**UXS-5 UDP-glucuronate decarboxylase in Oryza sativa**

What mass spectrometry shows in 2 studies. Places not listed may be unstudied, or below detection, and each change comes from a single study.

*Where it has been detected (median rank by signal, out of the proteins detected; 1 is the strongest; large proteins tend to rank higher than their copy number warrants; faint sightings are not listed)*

- shoot (Oryza sativa with Rhizoctonia solani) | no. 960 of 4300 (1 study)
- shoot | no. 1100 of 4300 (1 study)
- seedling | no. 2100 of 4200 (1 study)